## A0A131XZW7 – putative glycine/serine hydroxymethyltransferase, partial in Ixodes ricinus

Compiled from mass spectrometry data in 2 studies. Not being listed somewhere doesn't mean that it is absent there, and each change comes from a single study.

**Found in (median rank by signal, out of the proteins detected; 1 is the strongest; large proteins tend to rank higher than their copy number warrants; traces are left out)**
midgut; #360 of 930 (2 studies, 210 to 520)

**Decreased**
4 days after detachment vs unfed, in midgut of adult female Ixodes ricinus ticks: 2-fold (n=3)
6 days after detachment vs unfed, in midgut of adult female Ixodes ricinus ticks: 3.8-fold (n=3)